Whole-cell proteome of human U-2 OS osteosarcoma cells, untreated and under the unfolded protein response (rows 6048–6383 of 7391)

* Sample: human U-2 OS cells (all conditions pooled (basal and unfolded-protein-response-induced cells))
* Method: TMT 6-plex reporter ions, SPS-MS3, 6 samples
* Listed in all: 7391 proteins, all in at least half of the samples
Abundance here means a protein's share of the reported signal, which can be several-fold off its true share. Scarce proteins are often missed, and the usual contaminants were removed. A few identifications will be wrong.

| gene | name | amount (ppm) |
| --- | --- | --- |
| HDDC3 | Guanosine-3',5'-bis(diphosphate) 3'-pyrophosphohydrolase MESH1 | 11 |
| NPR2 | Atrial natriuretic peptide receptor 2 | 11 |
| WDR25 | WD repeat-containing protein 25 | 11 |
| DGAT1 | Diacylglycerol O-acyltransferase 1 | 11 |
| RCCD1 | RCC1 domain-containing protein 1 | 11 |
| TENM2 | Teneurin-2 | 11 |
| HOMER1 | Homer protein homolog 1 | 11 |
| BCKDHA | 2-oxoisovalerate dehydrogenase subunit alpha, mitochondrial | 11 |
| EIF2AK3 | Eukaryotic translation initiation factor 2-alpha kinase 3 | 11 |
| FOSL1 | Fos-related antigen 1 | 11 |
| GPR180 | Integral membrane protein GPR180 | 11 |
| SNX30 | Sorting nexin-30 | 11 |
| ABHD5 | 1-acylglycerol-3-phosphate O-acyltransferase ABHD5 | 11 |
| CHMP4C | Charged multivesicular body protein 4c | 11 |
| MON1B | Vacuolar fusion protein MON1 homolog B | 11 |
| WDR47 | WD repeat-containing protein 47 | 11 |
| PRKAA2 | 5'-AMP-activated protein kinase catalytic subunit alpha-2 | 11 |
| MMADHC | Cobalamin trafficking protein CblD | 11 |
| GBP2 | Guanylate-binding protein 2 | 11 |
| TUBE1 | Tubulin epsilon chain | 11 |
| ZFYVE21 | Zinc finger FYVE domain-containing protein 21 | 11 |
| TANGO2 | Transport and Golgi organization protein 2 homolog | 11 |
| NACC2 | Nucleus accumbens-associated protein 2 | 11 |
| TBCEL | Tubulin-specific chaperone cofactor E-like protein | 11 |
| DIXDC1 | Dixin | 11 |
| RASSF1 | Ras association domain-containing protein 1 | 11 |
| DZIP3 | E3 ubiquitin-protein ligase DZIP3 | 11 |
| KSR1 | Kinase suppressor of Ras 1 | 11 |
| PIP4P2 | Type 2 phosphatidylinositol 4,5-bisphosphate 4-phosphatase | 11 |
| YIPF3 | Protein YIPF3 | 11 |
| MYO9A | Unconventional myosin-IXa | 11 |
| AMMECR1L | AMMECR1-like protein | 11 |
| ZHX3 | Zinc fingers and homeoboxes protein 3 | 11 |
| NR2F2 | COUP transcription factor 2 | 11 |
| PHYH | Phytanoyl-CoA dioxygenase, peroxisomal | 11 |
| FBXO38 | F-box only protein 38 | 11 |
| NDUFAF5 | Arginine-hydroxylase NDUFAF5, mitochondrial | 11 |
| C2CD4C | C2 calcium-dependent domain-containing protein 4C | 11 |
| SKA1 | SKA complex subunit 1 | 11 |
| SERGEF | Secretion-regulating guanine nucleotide exchange factor | 11 |
| PTPRJ | Receptor-type tyrosine-protein phosphatase eta | 11 |
| DENND6A | Protein DENND6A | 11 |
| FADS3 | Fatty acid desaturase 3 | 11 |
| BLTP3B | Bridge-like lipid transfer protein family member 3B | 11 |
| KIF16B | Kinesin-like protein KIF16B | 11 |
| P2RX4 | P2X purinoceptor 4 | 11 |
| RFX5 | DNA-binding protein RFX5 | 11 |
| KCTD21 | BTB/POZ domain-containing protein KCTD21 | 11 |
| FASTKD3 | FAST kinase domain-containing protein 3, mitochondrial | 11 |
| AGPAT1 | 1-acyl-sn-glycerol-3-phosphate acyltransferase alpha | 11 |
| TAF8 | Transcription initiation factor TFIID subunit 8 | 11 |
| BTRC | F-box/WD repeat-containing protein 1A | 11 |
| DPYD | Dihydropyrimidine dehydrogenase [NADP(+)] | 11 |
| PAM16 | Mitochondrial import inner membrane translocase subunit TIM16 | 10 |
| KDM8 | Bifunctional peptidase and arginyl-hydroxylase JMJD5 | 10 |
| WDR35 | WD repeat-containing protein 35 | 10 |
| SP110 | Sp110 nuclear body protein | 10 |
| TMEM120A | Transmembrane protein 120A | 10 |
| CNOT6L | CCR4-NOT transcription complex subunit 6-like | 10 |
| GTF3C6 | General transcription factor 3C polypeptide 6 | 10 |
| TEAD4 | Transcriptional enhancer factor TEF-3 | 10 |
| SUMF1 | Formylglycine-generating enzyme | 10 |
| LCOR | Ligand-dependent corepressor | 10 |
| E2F3 | Transcription factor E2F3 | 10 |
| THOC7 | THO complex subunit 7 | 10 |
| ZNG1C | Zinc-regulated GTPase metalloprotein activator 1C | 10 |
| AKAP11 | A-kinase anchor protein 11 | 10 |
| SMIM13 | Small integral membrane protein 13 | 10 |
| NAA38 | N-alpha-acetyltransferase 38, NatC auxiliary subunit | 10 |
| UBTD1 | Ubiquitin domain-containing protein 1 | 10 |
| MSMO1 | Methylsterol monooxygenase 1 | 10 |
| NEGR1 | Neuronal growth regulator 1 | 10 |
| COPRS | Coordinator of PRMT5 and differentiation stimulator | 10 |
| NIN | Ninein | 10 |
| VPS26C | Vacuolar protein sorting-associated protein 26C | 10 |
| MRPL34 | Large ribosomal subunit protein bL34m | 10 |
| ZBTB20 | Zinc finger and BTB domain-containing protein 20 | 10 |
| RALGAPA2 | Ral GTPase-activating protein subunit alpha-2 | 10 |
| ZNHIT1 | Zinc finger HIT domain-containing protein 1 | 10 |
| STX6 | Syntaxin-6 | 10 |
| PIM1 | Serine/threonine-protein kinase pim-1 | 10 |
| RCAN3 | Calcipressin-3 | 10 |
| CUEDC1 | CUE domain-containing protein 1 | 10 |
| PRDM10 | PR domain zinc finger protein 10 | 10 |
| NRBP2 | Nuclear receptor-binding protein 2 | 10 |
| SEC61A1 | Protein transport protein Sec61 subunit alpha isoform 1 | 10 |
| ABCC5 | ATP-binding cassette sub-family C member 5 | 10 |
| DDHD1 | Phospholipase DDHD1 | 10 |
| EPB41L1 | Band 4.1-like protein 1 | 10 |
| FAM76A | Protein FAM76A | 10 |
| NBR1 | Next to BRCA1 gene 1 protein | 10 |
| NME6 | Nucleoside diphosphate kinase 6 | 10 |
| CHTF8 | Chromosome transmission fidelity protein 8 homolog | 10 |
| FIRRM | FIGNL1-interacting regulator of recombination and mitosis | 10 |
| NCOA3 | Nuclear receptor coactivator 3 | 10 |
| CENPO | Centromere protein O | 10 |
| ITGA7 | Integrin alpha-7 | 10 |
| ADAM15 | Disintegrin and metalloproteinase domain-containing protein 15 | 10 |
| DAP | Death-associated protein 1 | 10 |
| ENGASE | Cytosolic endo-beta-N-acetylglucosaminidase | 10 |
| PFKFB4 | 6-phosphofructo-2-kinase/fructose-2,6-bisphosphatase 4 | 10 |
| SGSH | N-sulphoglucosamine sulphohydrolase | 10 |
| NDEL1 | Nuclear distribution protein nudE-like 1 | 10 |
| ZNF621 | Zinc finger protein 621 | 10 |
| LYRM7 | Complex III assembly factor LYRM7 | 9.9 |
| IFT172 | Intraflagellar transport protein 172 homolog | 9.9 |
| RFT1 | Man(5)GlcNAc(2)-PP-dolichol translocation protein RFT1 | 9.9 |
| ANKRD11 | Ankyrin repeat domain-containing protein 11 | 9.9 |
| NUDT19 | Acyl-coenzyme A diphosphatase NUDT19 | 9.9 |
| KCTD2 | BTB/POZ domain-containing protein KCTD2 | 9.8 |
| DENND5A | DENN domain-containing protein 5A | 9.8 |
| PNKD | Probable thioesterase PNKD | 9.8 |
| TANK | TRAF family member-associated NF-kappa-B activator | 9.8 |
| SRGAP1 | SLIT-ROBO Rho GTPase-activating protein 1 | 9.8 |
| MDK | Midkine | 9.8 |
| KLHL7 | Kelch-like protein 7 | 9.8 |
| REST | RE1-silencing transcription factor | 9.8 |
| PRR3 | Proline-rich protein 3 | 9.7 |
| NKIRAS1 | NF-kappa-B inhibitor-interacting Ras-like protein 1 | 9.7 |
| SNX33 | Sorting nexin-33 | 9.7 |
| TFDP1 | Transcription factor Dp-1 | 9.7 |
| SCAPER | S phase cyclin A-associated protein in the endoplasmic reticulum | 9.7 |
| BRD9 | Bromodomain-containing protein 9 | 9.7 |
| TMEM63B | Mechanosensitive cation channel TMEM63B | 9.7 |
| TTC7B | Tetratricopeptide repeat protein 7B | 9.7 |
| ATP13A3 | Polyamine-transporting ATPase 13A3 | 9.7 |
| YY1AP1 | YY1-associated protein 1 | 9.7 |
| APLP2 | Amyloid beta precursor like protein 2 | 9.7 |
| TAB3 | TGF-beta-activated kinase 1 and MAP3K7-binding protein 3 | 9.7 |
| ING4 | Inhibitor of growth protein 4 | 9.7 |
| ASCC2 | Activating signal cointegrator 1 complex subunit 2 | 9.6 |
| ZXDB | Zinc finger X-linked protein ZXDB | 9.6 |
| NUAK1 | NUAK family SNF1-like kinase 1 | 9.6 |
| JCAD | Junctional cadherin 5-associated protein | 9.6 |
| BCAP29 | B-cell receptor-associated protein 29 | 9.6 |
| RPS6KA4 | Ribosomal protein S6 kinase alpha-4 | 9.6 |
| POM121C | Nuclear envelope pore membrane protein POM 121C | 9.5 |
| ZBTB40 | Zinc finger and BTB domain-containing protein 40 | 9.5 |
| CCDC28A | Coiled-coil domain-containing protein 28A | 9.5 |
| YIF1A | Protein YIF1A | 9.5 |
| UNKL | Putative E3 ubiquitin-protein ligase UNKL | 9.5 |
| PCGF6 | Polycomb group RING finger protein 6 | 9.5 |
| POLD4 | DNA polymerase delta subunit 4 | 9.5 |
| TEDC2 | Tubulin epsilon and delta complex protein 2 | 9.5 |
| STX2 | Syntaxin-2 | 9.5 |
| E4F1 | Transcription factor E4F1 | 9.5 |
| TMUB1 | Transmembrane and ubiquitin-like domain-containing protein 1 | 9.5 |
| ZMYND11 | Zinc finger MYND domain-containing protein 11 | 9.4 |
| RIOK1 | Serine/threonine-protein kinase RIO1 | 9.4 |
| DCAF16 | DDB1- and CUL4-associated factor 16 | 9.4 |
| B4GALT7 | Beta-1,4-galactosyltransferase 7 | 9.4 |
| TRMT12 | tRNA wybutosine-synthesizing protein 2 homolog | 9.4 |
| APEX2 | DNA-(apurinic or apyrimidinic site) endonuclease 2 | 9.4 |
| ANGEL2 | Protein angel homolog 2 | 9.4 |
| ATG2B | Autophagy-related protein 2 homolog B | 9.3 |
| POP7 | Ribonuclease P protein subunit p20 | 9.3 |
| PLD2 | Phospholipase D2 | 9.3 |
| ZBTB2 | Zinc finger and BTB domain-containing protein 2 | 9.3 |
| RAB6B | Ras-related protein Rab-6B | 9.3 |
| ZCCHC2 | Zinc finger CCHC domain-containing protein 2 | 9.3 |
| TCF4 | Transcription factor 4 | 9.3 |
| RBPMS2 | RNA-binding protein with multiple splicing 2 | 9.3 |
| HOXB9 | Homeobox protein Hox-B9 | 9.2 |
| STBD1 | Starch-binding domain-containing protein 1 | 9.2 |
| ANTKMT | Adenine nucleotide translocase lysine N-methyltransferase | 9.2 |
| DTX2 | Probable E3 ubiquitin-protein ligase DTX2 | 9.2 |
| NEBL | Nebulette | 9.2 |
| ASPM | Abnormal spindle-like microcephaly-associated protein | 9.2 |
| PRKCQ | Protein kinase C theta type | 9.2 |
| ZNF574 | Zinc finger protein 574 | 9.2 |
| DNASE1L1 | Deoxyribonuclease-1-like 1 | 9.2 |
| BTBD1 | BTB/POZ domain-containing protein 1 | 9.2 |
| ZBED5 | Zinc finger BED domain-containing protein 5 | 9.2 |
| C1GALT1C1 | C1GALT1-specific chaperone 1 | 9.2 |
| PCNX3 | Pecanex-like protein 3 | 9.1 |
| CASP9 | Caspase-9 | 9.1 |
| CCDC90B | Coiled-coil domain-containing protein 90B, mitochondrial | 9.1 |
| TMEM94 | Transmembrane protein 94 | 9.1 |
| ZNF800 | Zinc finger protein 800 | 9.1 |
| PABPC4L | Polyadenylate-binding protein 4-like | 9.1 |
| FZD2 | Frizzled-2 | 9.1 |
| NDUFB3 | NADH dehydrogenase [ubiquinone] 1 beta subcomplex subunit 3 | 9.1 |
| ACAD10 | Acyl-CoA dehydrogenase family member 10 | 9.1 |
| EML2 | Echinoderm microtubule-associated protein-like 2 | 9 |
| ZSCAN31 | Zinc finger and SCAN domain-containing protein 31 | 9 |
| METTL9 | Protein-L-histidine N-pros-methyltransferase | 9 |
| OTUD3 | OTU domain-containing protein 3 | 9 |
| BMAL1 | Basic helix-loop-helix ARNT-like protein 1 | 9 |
| OGFOD3 | 2-oxoglutarate and iron-dependent oxygenase domain-containing protein 3 | 8.9 |
| ZNF703 | Zinc finger protein 703 | 8.9 |
| YEATS4 | YEATS domain-containing protein 4 | 8.9 |
| ARL14EP | ARL14 effector protein | 8.9 |
| TPD52L1 | Tumor protein D53 | 8.9 |
| RBBP8 | DNA endonuclease RBBP8 | 8.9 |
| NUS1 | Dehydrodolichyl diphosphate synthase complex subunit NUS1 | 8.9 |
| YBX2 | Y-box-binding protein 2 | 8.9 |
| FGD1 | FYVE, RhoGEF and PH domain-containing protein 1 | 8.9 |
| SMURF2 | E3 ubiquitin-protein ligase SMURF2 | 8.9 |
| SELENOM | Selenoprotein M | 8.8 |
| SUOX | Sulfite oxidase, mitochondrial | 8.8 |
| TPRN | Taperin | 8.8 |
| MRFAP1 | MORF4 family-associated protein 1 | 8.8 |
| SIRT2 | NAD-dependent protein deacetylase sirtuin-2 | 8.8 |
| EIF2AK1 | Eukaryotic translation initiation factor 2-alpha kinase 1 | 8.8 |
| C8orf88 | Uncharacterized protein C8orf88 | 8.8 |
| RETREG2 | Reticulophagy regulator 2 | 8.8 |
| AGPAT5 | 1-acyl-sn-glycerol-3-phosphate acyltransferase epsilon | 8.8 |
| ALKBH2 | DNA oxidative demethylase ALKBH2 | 8.8 |
| GPC6 | Glypican-6 | 8.8 |
| ASF1A | Histone chaperone ASF1A | 8.8 |
| TET2 | Methylcytosine dioxygenase TET2 | 8.8 |
| UGGT2 | UDP-glucose:glycoprotein glucosyltransferase 2 | 8.7 |
| DDX43 | Probable ATP-dependent RNA helicase DDX43 | 8.7 |
| LRRC4B | Leucine-rich repeat-containing protein 4B | 8.7 |
| GUCD1 | Protein GUCD1 | 8.7 |
| STK33 | Serine/threonine-protein kinase 33 | 8.7 |
| ELK1 | ETS domain-containing protein Elk-1 | 8.7 |
| AGTPBP1 | Cytosolic carboxypeptidase 1 | 8.7 |
| ALKBH8 | tRNA (carboxymethyluridine(34)-5-O)-methyltransferase ALKBH8 | 8.7 |
| UCKL1 | Uridine-cytidine kinase-like 1 | 8.7 |
| RFPL4AL1 | Ret finger protein-like 4A-like protein 1 | 8.7 |
| POLI | DNA polymerase iota | 8.7 |
| DNAJC16 | DnaJ homolog subfamily C member 16 | 8.7 |
| ZYG11B | Protein zyg-11 homolog B | 8.7 |
| ACD | Adrenocortical dysplasia protein homolog | 8.7 |
| ZNF629 | Zinc finger protein 629 | 8.7 |
| TOR4A | Torsin-4A | 8.7 |
| MAGEA11 | Melanoma-associated antigen 11 | 8.7 |
| GEN1 | Flap endonuclease GEN homolog 1 | 8.7 |
| BCL11B | B-cell lymphoma/leukemia 11B | 8.6 |
| TNK2 | Activated CDC42 kinase 1 | 8.6 |
| SURF4 | Surfeit locus protein 4 | 8.6 |
| RBMS3 | RNA-binding motif, single-stranded-interacting protein 3 | 8.6 |
| SMYD4 | Protein-lysine N-methyltransferase SMYD4 | 8.6 |
| TUBAL3 | Tubulin alpha chain-like 3 | 8.6 |
| ALAS1 | 5-aminolevulinate synthase, non-specific, mitochondrial | 8.6 |
| C6orf120 | UPF0669 protein C6orf120 | 8.6 |
| FBXO21 | F-box only protein 21 | 8.6 |
| SPEG | Striated muscle preferentially expressed protein kinase | 8.6 |
| CENPP | Centromere protein P | 8.6 |
| TTL | Tubulin--tyrosine ligase | 8.6 |
| MANBA | Beta-mannosidase | 8.6 |
| CCDC14 | Coiled-coil domain-containing protein 14 | 8.6 |
| MCC | Colorectal mutant cancer protein | 8.6 |
| GPALPP1 | GPALPP motifs-containing protein 1 | 8.6 |
| GMFB | Glia maturation factor beta | 8.5 |
| TNRC18 | Trinucleotide repeat-containing gene 18 protein | 8.5 |
| MAP3K6 | Mitogen-activated protein kinase kinase kinase 6 | 8.5 |
| NID1 | Nidogen-1 | 8.5 |
| FGD4 | FYVE, RhoGEF and PH domain-containing protein 4 | 8.5 |
| LRRN1 | Leucine-rich repeat neuronal protein 1 | 8.5 |
| WDR53 | WD repeat-containing protein 53 | 8.5 |
| TEX30 | Testis-expressed protein 30 | 8.5 |
| TK2 | Thymidine kinase 2, mitochondrial | 8.4 |
| COL11A1 | Collagen alpha-1(XI) chain | 8.4 |
| TAF1B | TATA box-binding protein-associated factor RNA polymerase I subunit B | 8.4 |
| DBP | D site-binding protein | 8.4 |
| TINF2 | TERF1-interacting nuclear factor 2 | 8.4 |
| RAD54L2 | Helicase ARIP4 | 8.4 |
| NOTCH3 | Neurogenic locus notch homolog protein 3 | 8.4 |
| PEDS1 | Plasmanylethanolamine desaturase 1 | 8.4 |
| SLC1A3 | Excitatory amino acid transporter 1 | 8.4 |
| MED30 | Mediator of RNA polymerase II transcription subunit 30 | 8.4 |
| ZNF711 | Zinc finger protein 711 | 8.3 |
| RHOT1 | Mitochondrial Rho GTPase 1 | 8.3 |
| USF2 | Upstream stimulatory factor 2 | 8.3 |
| NDUFB4 | NADH dehydrogenase [ubiquinone] 1 beta subcomplex subunit 4 | 8.3 |
| UBTD2 | Ubiquitin domain-containing protein 2 | 8.3 |
| MTFR1 | Mitochondrial fission regulator 1 | 8.3 |
| PPP1R13B | Apoptosis-stimulating of p53 protein 1 | 8.3 |
| FBXW8 | F-box/WD repeat-containing protein 8 | 8.3 |
| ATF7 | Cyclic AMP-dependent transcription factor ATF-7 | 8.3 |
| RNASEH1 | Ribonuclease H1 | 8.3 |
| IFT57 | Intraflagellar transport protein 57 homolog | 8.2 |
| SSBP4 | Single-stranded DNA-binding protein 4 | 8.2 |
| PSMG3 | Proteasome assembly chaperone 3 | 8.2 |
| NQO2 | Ribosyldihydronicotinamide dehydrogenase [quinone] | 8.2 |
| KIAA1549L | UPF0606 protein KIAA1549L | 8.2 |
| CHD9 | Chromodomain-helicase-DNA-binding protein 9 | 8.2 |
| SNRPD1 | Small nuclear ribonucleoprotein Sm D1 | 8.2 |
| SEZ6L2 | Seizure 6-like protein 2 | 8.2 |
| HSPG2 | Basement membrane-specific heparan sulfate proteoglycan core protein | 8.2 |
| UBE2D3 | Ubiquitin-conjugating enzyme E2 D3 | 8.2 |
| PDK1 | [Pyruvate dehydrogenase (acetyl-transferring)] kinase isozyme 1, mitochondrial | 8.2 |
| ALKBH3 | Alpha-ketoglutarate-dependent dioxygenase alkB homolog 3 | 8.2 |
| KLHDC8B | Kelch domain-containing protein 8B | 8.2 |
| CLK2 | Dual specificity protein kinase CLK2 | 8.2 |
| MN1 | Transcriptional activator MN1 | 8.2 |
| CERCAM | Inactive glycosyltransferase 25 family member 3 | 8.2 |
| FANCE | Fanconi anemia group E protein | 8.2 |
| LYPLAL1 | Lysophospholipase-like protein 1 | 8.2 |
| KDM3A | Lysine-specific demethylase 3A | 8.1 |
| EURL | Protein EURL homolog | 8.1 |
| AGAP2 | Arf-GAP with GTPase, ANK repeat and PH domain-containing protein 2 | 8.1 |
| ANAPC16 | Anaphase-promoting complex subunit 16 | 8.1 |
| ZDHHC13 | Palmitoyltransferase ZDHHC13 | 8.1 |
| TCEAL2 | Transcription elongation factor A protein-like 2 | 8.1 |
| SHB | SH2 domain-containing adapter protein B | 8.1 |
| MAP3K3 | Mitogen-activated protein kinase kinase kinase 3 | 8.1 |
| KDM1B | Lysine-specific histone demethylase 2 | 8 |
| ALKBH4 | Alpha-ketoglutarate-dependent dioxygenase alkB homolog 4 | 8 |
| DENND11 | DENN domain-containing protein 11 | 8 |
| MYSM1 | Deubiquitinase MYSM1 | 8 |
| CEP152 | Centrosomal protein of 152 kDa | 8 |
| TBC1D22B | TBC1 domain family member 22B | 8 |
| COA5 | Cytochrome c oxidase assembly factor 5 | 8 |
| RAD17 | Cell cycle checkpoint protein RAD17 | 8 |
| PYCR2 | Pyrroline-5-carboxylate reductase 2 | 8 |
| ENC1 | Ectoderm-neural cortex protein 1 | 8 |
| RNF113A | E3 ubiquitin-protein ligase RNF113A | 7.9 |
| DPP8 | Dipeptidyl peptidase 8 | 7.9 |
| MEX3A | RNA-binding protein MEX3A | 7.9 |
| UBE2B | Ubiquitin-conjugating enzyme E2 B | 7.9 |
| RDH13 | Retinol dehydrogenase 13 | 7.9 |
| TRIM2 | Tripartite motif-containing protein 2 | 7.9 |
| ALG3 | Dol-P-Man:Man(5)GlcNAc(2)-PP-Dol alpha-1,3-mannosyltransferase | 7.9 |
| PEX12 | Peroxisome assembly protein 12 | 7.9 |
| EMP3 | Epithelial membrane protein 3 | 7.9 |
| FAM204A | Protein FAM204A | 7.9 |
| C2orf76 | UPF0538 protein C2orf76 | 7.9 |
| MRPL18 | Large ribosomal subunit protein uL18m | 7.9 |
| MTHFR | Methylenetetrahydrofolate reductase (NADPH) | 7.9 |
| ZNF286B | Putative zinc finger protein 286B | 7.9 |
| SPTB | Spectrin beta chain, erythrocytic | 7.9 |
| LPCAT4 | Lysophospholipid acyltransferase LPCAT4 | 7.8 |
| NFATC3 | Nuclear factor of activated T-cells, cytoplasmic 3 | 7.8 |
| SEL1L3 | Protein sel-1 homolog 3 | 7.8 |
| CCHCR1 | Coiled-coil alpha-helical rod protein 1 | 7.8 |
| MTO1 | 5-taurinomethyluridine-[tRNA] synthase subunit MTO1, mitochondrial | 7.8 |
| DDX11 | ATP-dependent DNA helicase DDX11 | 7.8 |
| FBXO45 | F-box/SPRY domain-containing protein 1 | 7.8 |
| NCOA1 | Nuclear receptor coactivator 1 | 7.8 |
| CAMKK2 | Calcium/calmodulin-dependent protein kinase kinase 2 | 7.7 |
| PRAG1 | Inactive tyrosine-protein kinase PRAG1 | 7.7 |
| AGAP1 | Arf-GAP with GTPase, ANK repeat and PH domain-containing protein 1 | 7.7 |
| NSD1 | Histone-lysine N-methyltransferase, H3 lysine-36 specific | 7.7 |